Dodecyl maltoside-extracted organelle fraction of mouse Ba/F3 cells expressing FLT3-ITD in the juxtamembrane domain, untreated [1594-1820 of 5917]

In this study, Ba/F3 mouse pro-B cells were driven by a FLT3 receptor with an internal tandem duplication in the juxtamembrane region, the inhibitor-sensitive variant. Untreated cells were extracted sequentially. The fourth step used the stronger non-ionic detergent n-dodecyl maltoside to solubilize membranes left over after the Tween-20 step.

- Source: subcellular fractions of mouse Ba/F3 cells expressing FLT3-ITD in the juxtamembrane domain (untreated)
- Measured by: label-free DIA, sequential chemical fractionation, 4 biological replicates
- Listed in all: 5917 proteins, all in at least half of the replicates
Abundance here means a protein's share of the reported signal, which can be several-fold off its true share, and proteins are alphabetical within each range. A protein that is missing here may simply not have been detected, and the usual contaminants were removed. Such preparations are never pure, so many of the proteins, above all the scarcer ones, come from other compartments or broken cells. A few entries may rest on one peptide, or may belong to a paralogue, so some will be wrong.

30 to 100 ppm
symbol	name	usual_location
1700021F05Rik		
Abcb10	ATP-binding cassette sub-family B member 10, mitochondrial	mitochondrion
Abce1	ATP-binding cassette sub-family E member 1	cytoplasm and mitochondrion
Abcf2	ATP-binding cassette sub-family F member 2	
Abhd12	Lysophosphatidylserine lipase ABHD12	endoplasmic reticulum and mitochondrion
Abracl	Costars family protein ABRACL	
Adh5	Alcohol dehydrogenase class-3	cytoplasm
Agpat5	1-acyl-sn-glycerol-3-phosphate acyltransferase epsilon	endoplasmic reticulum and nucleus
Aimp1	Aminoacyl tRNA synthase complex-interacting multifunctional protein 1	nucleus and cytoplasm
Akr1b10		
Ankle2	Ankyrin repeat and LEM domain-containing protein 2	endoplasmic reticulum
Ap1b1	AP-1 complex subunit beta-1	cytoplasmic vesicle and clathrin-coated vesicle membrane
Ap1g1	AP-1 complex subunit gamma-1	Golgi and cytoplasmic vesicle
Ap2a1	AP-2 complex subunit alpha-1	cell membrane and membrane
Ap2b1	AP-2 complex subunit beta	cell membrane and membrane
Arf6	ADP-ribosylation factor 6	cytoplasm and cytosol
Arpc1b	Actin-related protein 2/3 complex subunit 1B	cytoplasm and cytoskeleton
Atp6v0c	V-type proton ATPase 16 kDa proteolipid subunit c	cytoplasmic vesicle and clathrin-coated vesicle membrane
Atp6v1c1	V-type proton ATPase subunit C 1	cytoplasmic vesicle and secretory vesicle
Atp6v1d	V-type proton ATPase subunit D	membrane and cytoplasmic vesicle
Atp6v1h	V-type proton ATPase subunit H	cytoplasmic vesicle and clathrin-coated vesicle membrane
Atxn2l	Ataxin-2-like protein	membrane and cytoplasm
Auh	Methylglutaconyl-CoA hydratase, mitochondrial	mitochondrion
B3galnt2	UDP-GalNAc:beta-1,3-N-acetylgalactosaminyltransferase 2	Golgi and endoplasmic reticulum
B4galt1	Beta-1,4-galactosyltransferase 1	Golgi and cell membrane
Bad	Bcl2-associated agonist of cell death	mitochondrion and cytoplasm
Bclaf1	Bcl-2-associated transcription factor 1	cytoplasm and nucleus
Blmh	Bleomycin hydrolase	cytoplasm and cytoplasmic granule
Bnip3l	BCL2/adenovirus E1B 19 kDa protein-interacting protein 3-like	nucleus and endoplasmic reticulum
Brwd1	Bromodomain and WD repeat-containing protein 1	cytoplasm and nucleus
Bzw1	eIF5-mimic protein 2	
Cct7	T-complex protein 1 subunit eta	cytoplasm
Cfp	Properdin	secreted
Chchd6	MICOS complex subunit Mic25	mitochondrion
Clec2d	C-type lectin domain family 2 member D	cell membrane
Clptm1l	Lipid scramblase CLPTM1L	endoplasmic reticulum
Cmpk1	UMP-CMP kinase	nucleus and cytoplasm
Cnpy2	Protein canopy homolog 2	endoplasmic reticulum
Cnpy3	Protein canopy homolog 3	endoplasmic reticulum
Cox6a1	Cytochrome c oxidase subunit 6A1, mitochondrial	mitochondrion
Csnk2a1	Casein kinase II subunit alpha	nucleus
Csnk2b	Casein kinase II subunit beta	nucleus
Cst3	Cystatin-C	secreted
Cyb5r1	NADH-cytochrome b5 reductase 1	membrane
Ddx1	ATP-dependent RNA helicase DDX1	nucleus and cytoplasm
Ddx28	Probable ATP-dependent RNA helicase DDX28	nucleus and mitochondrion
Ddx3x	ATP-dependent RNA helicase DDX3X	cell membrane and nucleus
Dek	Protein DEK	nucleus
Dhcr7	7-dehydrocholesterol reductase	endoplasmic reticulum
Dmac2l	ATP synthase subunit s, mitochondrial	mitochondrion
Dnajc10	DnaJ homolog subfamily C member 10	endoplasmic reticulum
Dnajc13		
Dnajc5	DnaJ homolog subfamily C member 5	cytoplasm and cytosol
Dync1h1	Cytoplasmic dynein 1 heavy chain 1	cytoplasm and cytoskeleton
Eif3m	Eukaryotic translation initiation factor 3 subunit M	cytoplasm
Emp3	Epithelial membrane protein 3	membrane
Entpd6	Ectonucleoside triphosphate diphosphohydrolase 6	Golgi and secreted
Erbin	Erbin	cell junction and hemidesmosome
Ern1	Serine/threonine-protein kinase/endoribonuclease IRE1	endoplasmic reticulum
Exog	Nuclease EXOG, mitochondrial	mitochondrion
F2r	Proteinase-activated receptor 1	cell membrane
FAM120A	Constitutive coactivator of PPAR-gamma-like protein 1	cytoplasm and cell membrane
Fam185a	Protein FAM185A	
Flna	Filamin-A	cytoplasm and cell cortex
Fmnl1	Formin-like protein 1	cytoplasm and cell membrane
Fxyd5	FXYD domain-containing ion transport regulator 5	cell membrane and basolateral cell membrane
G6pc3	Glucose-6-phosphatase 3	endoplasmic reticulum
Galnt6	Polypeptide N-acetylgalactosaminyltransferase 6	Golgi
Gatc	Glutamyl-tRNA(Gln) amidotransferase subunit C, mitochondrial	mitochondrion
Gdpd1	Lysophospholipase D GDPD1	cytoplasm and membrane
Gk5	Glycerol kinase 5	cytoplasm
Gm2a	Ganglioside GM2 activator	lysosome
Gpd1l	Glycerol-3-phosphate dehydrogenase 1-like protein	cytoplasm
Gsn	Gelsolin	cytoplasm and cytoskeleton
Gtpbp1	GTP-binding protein 1	cytoplasm
H2-DMb1	Class II histocompatibility antigen, M beta 1 chain	late endosome membrane and lysosome
H2-K1		
H2afx		
Hnrnpll	Heterogeneous nuclear ribonucleoprotein L-like	
Hspa1l	Heat shock 70 kDa protein 1-like	
Hsph1	Heat shock protein 105 kDa	cytoplasm and nucleus
Isoc1	Isochorismatase domain-containing protein 1	
Itpr3	Inositol 1,4,5-trisphosphate-gated calcium channel ITPR3	endoplasmic reticulum and cytoplasmic vesicle
Kctd9	BTB/POZ domain-containing protein KCTD9	
Kiaa2013	Uncharacterized protein KIAA2013	membrane
Kyat1	Kynurenine--oxoglutarate transaminase 1	cytoplasm and cytosol
Lactb	Serine beta-lactamase-like protein LACTB, mitochondrial	mitochondrion
Lclat1	Lysocardiolipin acyltransferase 1	endoplasmic reticulum
Lpcat1	Lysophosphatidylcholine acyltransferase 1	endoplasmic reticulum and Golgi
Lsm4	U6 snRNA-associated Sm-like protein LSm4	nucleus
Lsm8	U6 snRNA-associated Sm-like protein LSm8	nucleus
Lta4h	Leukotriene A-4 hydrolase	cytoplasm
Lyplal1	Lysophospholipase-like protein 1	cytoplasm and cytosol
Macrod1	ADP-ribose glycohydrolase MACROD1	nucleus
Mapre1	Microtubule-associated protein RP/EB family member 1	cytoplasm and cytoskeleton
Mars2	Methionine--tRNA ligase, mitochondrial	mitochondrion
Mcee	Methylmalonyl-CoA epimerase, mitochondrial	mitochondrion
Mettl17	Ribosome assembly protein METTL17, mitochondrial	mitochondrion
Mfge8	Lactadherin	membrane and secreted
Micu1	Calcium uptake protein 1, mitochondrial	mitochondrion
Micu2	Calcium uptake protein 2, mitochondrial	mitochondrion
Mki67	Proliferation marker protein Ki-67	chromosome and nucleus
Mrrf	Ribosome-recycling factor, mitochondrial	mitochondrion
Msra	Mitochondrial peptide methionine sulfoxide reductase	mitochondrion and cytoplasm
Mtpn	Myotrophin	cytoplasm and nucleus
Myef2	Myelin expression factor 2	nucleus
Nars		
Nars2	Asparaginyl-tRNA synthetase	mitochondrion
Ncbp2	Nuclear cap-binding protein subunit 2	nucleus and cytoplasm
Ndrg1	Protein NDRG1	cytoplasm and cytosol
Ndufa3	NADH dehydrogenase [ubiquinone] 1 alpha subcomplex subunit 3	mitochondrion
Ndufaf5	Arginine-hydroxylase NDUFAF5, mitochondrial	mitochondrion
Ndufb2	NADH dehydrogenase [ubiquinone] 1 beta subcomplex subunit 2, mitochondrial	mitochondrion
Nif3l1	NIF3-like protein 1	cytoplasm and nucleus
Nmd3	60S ribosomal export protein NMD3	cytoplasm and nucleus
Nme1	Nucleoside diphosphate kinase A	cytoplasm and nucleus
Nop56	Nucleolar protein 56	nucleus and nucleolus
Nras	GTPase NRas	cell membrane and Golgi
Nrm	Nurim	nucleus
Nt5dc3	5'-nucleotidase domain-containing protein 3	
Opa3	Optic atrophy 3 protein homolog	mitochondrion
Oxld1	Oxidoreductase-like domain-containing protein 1	
Oxsm	3-oxoacyl-[acyl-carrier-protein] synthase, mitochondrial	mitochondrion
Pafah1b1	Platelet-activating factor acetylhydrolase IB subunit beta	cytoplasm and cytoskeleton
Pars2	Probable proline--tRNA ligase, mitochondrial	mitochondrion
Pdcd10	Programmed cell death protein 10	cytoplasm and Golgi
Pdcd11	Protein RRP5 homolog	nucleus and nucleolus
Pdcd6ip	Programmed cell death 6-interacting protein	cytoplasm and cytosol
Pdss1	All trans-polyprenyl-diphosphate synthase PDSS1	mitochondrion
Pgm1	Phosphoglucomutase-1	cytoplasm
Pign	GPI ethanolamine phosphate transferase 1	endoplasmic reticulum
Pigu	GPI-anchor transamidase component PIGU	endoplasmic reticulum
Pip4p2	Type 2 phosphatidylinositol 4,5-bisphosphate 4-phosphatase	late endosome membrane and lysosome
Pld4	5'-3' exonuclease PLD4	endoplasmic reticulum and Golgi
Plod3	Multifunctional procollagen lysine hydroxylase and glycosyltransferase LH3	rough endoplasmic reticulum and endoplasmic reticulum
Pol		
Ppox	Protoporphyrinogen oxidase	mitochondrion
Ppp1ca	Serine/threonine-protein phosphatase PP1-alpha catalytic subunit	cytoplasm and nucleus
Ppt1	Palmitoyl-protein thioesterase 1	lysosome and secreted
Prkar2b	cAMP-dependent protein kinase type II-beta regulatory subunit	cytoplasm and cell membrane
Prrc1	Protein PRRC1	Golgi and cytoplasm
Psen1	Presenilin-1	endoplasmic reticulum and Golgi
Psma7	Proteasome subunit alpha type-7	cytoplasm and nucleus
Psmb2	Proteasome subunit beta type-2	cytoplasm and nucleus
Psmb6	Proteasome subunit beta type-6	cytoplasm and nucleus
Psmd11	26S proteasome non-ATPase regulatory subunit 11	
Psmd4	26S proteasome non-ATPase regulatory subunit 4	
Psmd7	26S proteasome non-ATPase regulatory subunit 7	
Ptbp2	Polypyrimidine tract-binding protein 2	nucleus
Ptbp3	Polypyrimidine tract-binding protein 3	
Ptpra	Receptor-type tyrosine-protein phosphatase alpha	cell membrane and cell junction
Puf60	Poly(U)-binding-splicing factor PUF60	nucleus
Qdpr	Dihydropteridine reductase	
Qki	KH domain-containing RNA-binding protein QKI	cytoplasm and nucleus
Rab27b	Ras-related protein Rab-27B	membrane and late endosome
Rab29	Ras-related protein Rab-7L1	cell membrane and cytoplasm
Rala	Ras-related protein Ral-A	cell membrane and cleavage furrow
Rbfa	Putative ribosome-binding factor A, mitochondrial	mitochondrion
Rce1	CAAX prenyl protease 2	endoplasmic reticulum
Rcn2	Reticulocalbin-2	endoplasmic reticulum
Rhox5	Homeobox protein Rhox5	nucleus
Rnf5	E3 ubiquitin-protein ligase RNF5	cell membrane and mitochondrion
Rprd1b	Regulation of nuclear pre-mRNA domain-containing protein 1B	nucleus
Rpusd4	Pseudouridylate synthase RPUSD4, mitochondrial	mitochondrion and nucleus
Rtcb	RNA-splicing ligase RtcB homolog	nucleus and cytoplasm
Safb	Scaffold attachment factor B1	nucleus
Scamp1	Secretory carrier-associated membrane protein 1	Golgi and recycling endosome membrane
Scarb2	Lysosome membrane protein 2	lysosome
Scin	Scinderin	cytoplasm and cytoskeleton
Sec24c		
Selenof	Selenoprotein F	endoplasmic reticulum
Sf3a1	Splicing factor 3A subunit 1	nucleus
Sf3a3	Splicing factor 3A subunit 3	nucleus
Sh3bgrl	Adapter Sh3bgrl	cytoplasm and cytosol
Slc1a4	Neutral amino acid transporter A	membrane and melanosome
Slc27a4	Long-chain fatty acid transport protein 4	endoplasmic reticulum
Slc33a1	Acetyl-coenzyme A transporter 1	endoplasmic reticulum
Slc35e1	Solute carrier family 35 member E1	membrane
Slc39a11	Zinc transporter ZIP11	cell membrane and nucleus
Slc39a4	Zinc transporter ZIP4	cell membrane and recycling endosome membrane
Slc8a2	Sodium/calcium exchanger 2	cell membrane and basolateral cell membrane
Smdt1	Essential MCU regulator, mitochondrial	mitochondrion
Smg9	Nonsense-mediated mRNA decay factor SMG9	
Smim26		
Snap29	Synaptosomal-associated protein 29	cytoplasm and Golgi
Sos1	Son of sevenless homolog 1	
Spg21	Maspardin	cytoplasm
Srm	Spermidine synthase	
Srp68	Signal recognition particle subunit SRP68	cytoplasm and nucleus
Srp72		
Strn4	Striatin-4	cytoplasm and membrane
Stxbp3	Syntaxin-binding protein 3	cytoplasm and cytosol
Suox	Sulfite oxidase, mitochondrial	mitochondrion
Syngr1	Synaptogyrin-1	cytoplasmic vesicle and secretory vesicle
Sys1	Protein SYS1 homolog	Golgi
Tefm	Transcription elongation factor, mitochondrial	mitochondrion
Thg1l	Probable tRNA(His) guanylyltransferase	cytoplasm and mitochondrion
Timm17a	Mitochondrial import inner membrane translocase subunit Tim17-A	mitochondrion
Timm9	Mitochondrial import inner membrane translocase subunit Tim9	mitochondrion
Tm7sf3	Transmembrane 7 superfamily member 3	cell membrane
Tmed1	Transmembrane emp24 domain-containing protein 1	cell membrane and endoplasmic reticulum
Tmed3	Transmembrane emp24 domain-containing protein 3	endoplasmic reticulum and Golgi
Tmem186	Transmembrane protein 186	mitochondrion
Tmem219	Insulin-like growth factor-binding protein 3 receptor	cell membrane
Tmem9b	Transmembrane protein 9B	lysosome and early endosome membrane
Tmppe		
Tomm6	Mitochondrial import receptor subunit TOM6 homolog	mitochondrion
Tspan31	Tetraspanin-31	membrane
Ttc1	Tetratricopeptide repeat protein 1	
Tuba8	Tubulin alpha-8 chain	cytoplasm and cytoskeleton
Txnrd2	Thioredoxin reductase 2, mitochondrial	mitochondrion
Tyw1	S-adenosyl-L-methionine-dependent tRNA 4-demethylwyosine synthase TYW1	
Ubap2l	Ubiquitin-associated protein 2-like	nucleus and chromosome
Ube2c	Ubiquitin-conjugating enzyme E2 C	
Ube2j2	Ubiquitin-conjugating enzyme E2 J2	endoplasmic reticulum
Uchl5	Ubiquitin carboxyl-terminal hydrolase isozyme L5	cytoplasm and nucleus
Uqcc1	Ubiquinol-cytochrome c reductase complex assembly factor 1	mitochondrion and cytoplasmic vesicle
Usp14	Ubiquitin carboxyl-terminal hydrolase 14	cytoplasm and cell membrane
Uxs1	UDP-glucuronic acid decarboxylase 1	Golgi
Vkorc1	Vitamin K epoxide reductase complex subunit 1	endoplasmic reticulum
Vps45	Vacuolar protein sorting-associated protein 45	Golgi and endosome membrane
Wdr64	WD repeat-containing protein 64	
Xpnpep3	Xaa-Pro aminopeptidase 3	mitochondrion and cytoplasm
Xpo1	Exportin-1	cytoplasm and nucleus
Xrn2	5'-3' exoribonuclease 2	nucleus and nucleolus
Ywhab	14-3-3 protein beta/alpha	cytoplasm and melanosome
Znf622	Cytoplasmic 60S subunit biogenesis factor ZNF622	cytoplasm and nucleus